**APZ42_028881 Dynactin subunit, Daphnia magna**

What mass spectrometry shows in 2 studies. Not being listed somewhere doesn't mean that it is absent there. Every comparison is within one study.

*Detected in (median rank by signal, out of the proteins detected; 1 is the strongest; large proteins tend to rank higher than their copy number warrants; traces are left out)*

whole body: no. 1300 of 4400 (1 study)
gut: no. 1600 of 5000 (1 study)
whole organism: no. 1100 of 2300 (1 study)